# Fam20a (Pseudokinase FAM20A), Mus musculus [Q8CID3]

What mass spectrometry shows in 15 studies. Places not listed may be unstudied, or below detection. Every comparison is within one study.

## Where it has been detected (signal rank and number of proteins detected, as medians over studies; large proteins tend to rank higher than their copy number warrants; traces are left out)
• pancreatic islets; #3200 of 8400 (3 studies, 3100 to 4800)
• C2C12 myotubes; #3300 of 5400 (2 studies, 1800 to 4800)
• fibroblasts; #4500 of 7900 (1 study)
• liver; #4400 of 7300 (2 studies, 3200 to 5700)
• peritoneal macrophages; #4500 of 6800 (1 study)
• MIN6 cells; #5000 of 8300 (1 study)
• cytotoxic T cells; #4500 of 6600 (1 study)
• hepatoma cells; #5900 of 8600 (1 study)

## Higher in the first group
• liver of male C57BL/6 mice; NPLC0393 vs no NPLC0393, both with CCl4: 1.4× (n=3)

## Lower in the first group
• secreted proteins in concentrated culture supernatant of mouse 9091 pancreatic cancer cells; trametinib plus nintedanib (7 days) vs untreated: quantified only in 9091 control (n=3)
• activated OT-1 CD8 T cells expanded in culture from mouse lymph nodes, fixed and sorted by cell cycle phase; late G1 (high phospho-Rb) vs G0/early G1 (low phospho-Rb): 1.9× (n=3)